Protein CUSTOS (CUSTOS), Homo sapiens (entries 1 to 174 of 349)

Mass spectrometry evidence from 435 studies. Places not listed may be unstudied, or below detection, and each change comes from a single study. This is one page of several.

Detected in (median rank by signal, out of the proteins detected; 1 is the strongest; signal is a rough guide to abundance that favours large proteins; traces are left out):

* kidney endothelial cells | #630 of 8500 (1 study)
* brain endothelial cells | #750 of 8500 (1 study)
* lung endothelial cells | #750 of 8500 (1 study)
* cardiac endothelial cells | #890 of 8400 (1 study)
* endothelial colony forming cells | #920 of 8300 (1 study)
* aortic endothelial cells | #940 of 8600 (1 study)
* liver endothelial cells | #1000 of 8400 (1 study)
* blood outgrowth endothelial cells | #1200 of 8300 (1 study)
* T-ALL cells | #950 of 2100 (1 study)
* diffuse intrinsic pontine glioma cells | #1200 of 2600 (1 study)
* KYSE-270 cells | #2100 of 8300 (1 study)
* lymphoma cell lines | #2200 of 9100 (1 study)
* HMC3 cells | #2100 of 8100 (2 studies, 1700 to 2500)
* pancreatic cancer cells | #2000 of 7000 (2 studies, 1500 to 2500)
* KM12 cells | #2100 of 6700 (1 study)
* embryoid bodies | #2300 of 7200 (1 study)
* A1847 cells | #1800 of 4400 (1 study)
* OV231 cells | #2400 of 7200 (1 study)
* mammary xenograft tumor (Homo sapiens with Mus musculus) | #2600 of 8100 (1 study)
* Flp-In 293 cells | #2600 of 7700 (1 study)
* HCT-15 cells | #2200 of 5900 (2 studies, 870 to 3600)
* umbilical vein endothelial cells | #2400 of 6500 (1 study)
* BeWo b30 cells | #1900 of 4000 (1 study)
* OV81.2 cells | #2500 of 7200 (1 study)
* CD8+ T cells | #1600 of 2900 (1 study)
* MEG-01 cells | #2600 of 7400 (1 study)
* PEO1 cells | #2400 of 6300 (1 study)
* Flp-In T-REx 293 cells | #2800 of 8300 (1 study)
* T-REx-293 cells | #2600 of 7100 (2 studies, 2300 to 2900)
* pluripotent stem cells | #2400 of 5600 (1 study)
* SK-OV-3 cells | #1600 of 2400 (2 studies, 630 to 2500)
* SU.86.86 cells | #2800 of 7900 (1 study)
* soleus muscle | #2400 of 5800 (1 study)
* mobilized peripheral blood CD34+ cells | #2900 of 8300 (1 study)
* Patu-T cells | #1700 of 2800 (1 study)
* NT2 cells | #2500 of 6100 (2 studies, 1200 to 3900)
* prostate cancer cells | #3200 of 9600 (1 study)
* MD55A3 cells | #2800 of 7700 (1 study)
* PSN1 cells | #3100 of 8900 (1 study)
* NIH:OVCAR-3 cells | #2300 of 4900 (1 study)
* CD4+ T cells | #2900 of 7700 (2 studies, 2300 to 3500)
* SK-MEL-2 cells | #2700 of 6600 (1 study)
* EA.hy926 cells | #3000 of 7900 (2 studies, 2400 to 3600)
* colon cancer cells | #2600 of 6100 (1 study)
* AMO-1 cells | #2100 of 3900 (2 studies, 1800 to 2500)
* JJN-3 cells | #3100 of 8400 (1 study)
* cultured breast cell line | #2800 of 6900 (1 study)
* SK-MEL-28 cells | #3500 of 11000 (1 study)
* HEL cells | #2500 of 5500 (1 study)
* OPM-2 cells | #3100 of 8100 (1 study)
* OVCAR-3 cells | #3200 of 8700 (2 studies, 2300 to 4200)
* NCI-H23 cells | #2500 of 5400 (2 studies, 1400 to 3700)
* Jurkat cells | #2900 of 6800 (11 studies, middle half 2300 to 3200)
* HCCLM3 cells | #2700 of 5800 (1 study)
* A549 cells (Homo sapiens with Human adenovirus C serotype 5) | #2600 of 5600 (1 study)
* T cells | #2300 of 4400 (3 studies, 2100 to 2600)
* HEK293T cells (Homo sapiens with Severe acute respiratory syndrome coronavirus 2) | #2600 of 5200 (1 study)
* glioblastoma primary cells | #2000 of 3200 (1 study)
* U-87 MG cells | #3200 of 7900 (2 studies, 2200 to 4200)
* 1321N1 cells | #3800 of 11000 (1 study)
* leukemic stem/progenitor cells | #3200 of 7800 (1 study)
* HEK293 Flp-In cells | #3400 of 8400 (1 study)
* A2780 cells | #3100 of 7300 (3 studies, 1900 to 3300)
* peripheral blood leukocytes | #2300 of 4100 (1 study)
* MDA-MB-231 cells | #2800 of 5700 (13 studies, middle half 2600 to 3900)
* PC-3 cells | #3200 of 7500 (5 studies, 2000 to 3900)
* EBC-1 cells | #2600 of 5000 (2 studies, 1300 to 3900)
* LP-1 cells | #3300 of 8100 (1 study)
* HEK293T cells | #2800 of 5800 (29 studies, middle half 2500 to 3200)
* AML cells | #2800 of 5700 (2 studies, 2400 to 3300)
* DU145 cells | #2900 of 6200 (2 studies, 2100 to 3800)
* 22Rv1 cells | #2900 of 6000 (5 studies, 1300 to 3700)
* Kasumi-1 cells | #2500 of 4500 (2 studies, 1300 to 3800)
* induced pluripotent stem cells | #3400 of 7800 (12 studies, middle half 3100 to 4000)
* trophoblast stem cells | #2800 of 5200 (2 studies, 2600 to 3000)
* embryonic stem cells | #3300 of 7200 (5 studies, 3100 to 4900)
* CD34+ hematopoietic stem/progenitor cells | #3200 of 7000 (1 study)
* neural stem cells | #3600 of 8400 (2 studies, 2700 to 4500)
* BLM cells | #3400 of 7700 (1 study)
* SUM159PT cells | #3000 of 6000 (2 studies, 2400 to 3700)
* HAP1 cells | #3300 of 7100 (8 studies, middle half 2500 to 4000)
* RKO cells | #2800 of 5200 (7 studies, 1400 to 4900)
* MV4-11 cells | #3300 of 7000 (4 studies, 1300 to 4900)
* iPSC-derived cardiomyocytes | #4100 of 11000 (1 study)
* HEK293 cells | #3300 of 7000 (29 studies, middle half 2300 to 4000)
* U2OS cells | #3500 of 7600 (7 studies, 2200 to 5100)
* MCF-7 cells | #3200 of 6600 (11 studies, middle half 3000 to 3900)
* CD8+ CAR-T cells | #3200 of 6400 (1 study)
* NCI-H929 cells | #3700 of 8500 (1 study)
* RD cells | #3500 of 7700 (2 studies, 3500 to 3600)
* SCaBER cells | #3000 of 5400 (1 study)
* Hs 578T cells | #3000 of 5500 (1 study)
* K562 cells | #3400 of 7000 (12 studies, middle half 2800 to 4000)
* acute myeloid leukemia cells | #2700 of 4300 (1 study)
* A431/CCKBR cells | #2400 of 3500 (1 study)
* T24 cells | #3200 of 6100 (2 studies, 1200 to 5200)
* HUVEC | #3600 of 7500 (4 studies, 880 to 5300)
* SW480 cells | #3700 of 7900 (5 studies, 1500 to 5100)
* QBI-293 cells | #3500 of 7000 (1 study)
* A431 cells | #3700 of 8000 (2 studies, 3200 to 4200)
* LS1034 cells | #3700 of 7900 (1 study)
* DAOY cells | #3500 of 7000 (1 study)
* H460 cells | #3400 of 6500 (1 study)
* OCI-AML3 cells | #3000 of 5200 (2 studies, 2400 to 3600)
* Ewing sarcoma xenograft tumors (Homo sapiens with Mus musculus) | #3100 of 5600 (1 study)
* HaCaT cells | #3900 of 8400 (3 studies, 3700 to 4300)
* LM3 cells | #3100 of 5300 (1 study)
* KM12SM cells | #3500 of 6700 (1 study)
* naive pluripotent stem cells | #2800 of 4300 (1 study)
* prostate cancer organoids | #3600 of 7100 (1 study)
* KM12C cells | #3500 of 6800 (1 study)
* KG-1a cells | #3300 of 6000 (1 study)
* colon organoids | #3700 of 7500 (1 study)
* JeKo-1 cells | #3200 of 5500 (1 study)
* NT2-D1 cells | #3000 of 4800 (1 study)
* A549-ACE2 cells (Homo sapiens with Severe acute respiratory syndrome coronavirus 2) | #3200 of 5400 (2 studies, 2900 to 3500)
* HL-60 cells | #3300 of 5700 (3 studies, 1600 to 4000)
* 451Lu cells | #2700 of 4000 (1 study)
* DLD-1 cells | #4100 of 8900 (3 studies, 3900 to 4600)
* LS180 cells | #4500 of 11000 (1 study)
* A549 cells | #3700 of 7400 (14 studies, middle half 3400 to 4000)
* SW620 cells | #3600 of 6800 (3 studies, 3400 to 4400)
* HepG2 cells | #3900 of 7800 (11 studies, middle half 3200 to 4300)
* CD34+ bone marrow cells | #2800 of 4100 (1 study)
* iPSC-derived cardiomyocyte differentiation culture | #2900 of 4400 (1 study)
* Ramos cells | #3200 of 5500 (2 studies, 2900 to 3600)
* OCI-AML2 cells | #3200 of 5200 (2 studies, 2400 to 3900)
* hTERT RPE-1 cells | #3900 of 7800 (2 studies, 3700 to 4000)
* NB4 cells | #3400 of 6000 (1 study)
* NCI-H1568 cells | #3700 of 7200 (1 study)
* SK-MEL-147 cells | #3900 of 8000 (1 study)
* A549-ACE2 cells (Homo sapiens with Severe acute respiratory syndrome-related coronavirus) | #3300 of 5700 (1 study)
* MM.1S cells | #3700 of 6800 (5 studies, 1900 to 4900)
* NCI-H292 cells | #3400 of 6000 (1 study)
* UM-UC-3 cells | #3200 of 5200 (1 study)
* HEK293A cells | #3000 of 4400 (1 study)
* MIA PaCa-2 cells | #3500 of 6100 (6 studies, 2700 to 4800)
* HaCaT cells (Homo sapiens with Human alphaherpesvirus 1) | #3600 of 6600 (1 study)
* HUVEC-CS cells | #3500 of 5900 (1 study)
* CaOV3 cells | #3200 of 5000 (1 study)
* A375 cells | #3700 of 6800 (7 studies, 1600 to 4500)
* hESC-derived organoids | #3800 of 7200 (1 study)
* LPS141 cells | #3700 of 6600 (1 study)
* PLB-985 cells | #3500 of 5900 (1 study)
* A549-ACE2 cells | #3300 of 5400 (2 studies, 2900 to 3700)
* NCI-H1975 cells | #4000 of 7900 (1 study)
* cancer cell lines | #3800 of 6900 (2 studies, 3500 to 4000)
* H441 cells | #4000 of 7700 (2 studies, 3300 to 4700)
* SKOV3-IP1 cells | #3600 of 6300 (1 study)
* Burkitt lymphoma tumor | #3200 of 4900 (1 study)
* SIG-M5 cells | #3500 of 5800 (1 study)
* KBM-7 cells | #4000 of 7500 (1 study)
* THP-1 cells | #3600 of 6100 (7 studies, 970 to 4200)
* IGROV1 cells | #3300 of 5200 (1 study)
* MOLT-4 cells | #3500 of 5600 (2 studies, 3300 to 3600)
* trophectoderm-like cells | #4300 of 8600 (1 study)
* HCT116 cells | #3600 of 6100 (18 studies, middle half 3000 to 4000)
* PANC-1 cells | #3900 of 7200 (4 studies, 3300 to 4100)
* SH-SY5Y cells | #4300 of 8400 (7 studies, 3400 to 6000)
* HT-29 cells | #4200 of 8300 (4 studies, 2500 to 4600)
* ME-1 cells | #3500 of 5800 (1 study)
* A549 cells (Homo sapiens with Influenza A virus) | #4300 of 8600 (3 studies, 3400 to 4700)
* neural progenitor cells | #3800 of 6500 (2 studies, 3600 to 4000)
* THP-1 macrophages | #3400 of 5200 (4 studies, 1300 to 3700)
* U-937 cells | #3800 of 6400 (3 studies, 3400 to 4600)
* SET-2 cells | #3600 of 5900 (1 study)
* glioma stem cells | #4300 of 8500 (2 studies, 4000 to 4700)
* OVCAR-8 cells | #3800 of 6600 (1 study)
* D283 Med cells | #4600 of 9600 (1 study)
* foreskin fibroblasts | #4000 of 7200 (1 study)
* KM12L4a cells | #3500 of 5600 (1 study)
* MOLM-13 cells | #4100 of 7600 (2 studies, 4000 to 4200)
* OECM-1 cells | #3900 of 6700 (1 study)
* stem cell-derived islets | #3300 of 4700 (1 study)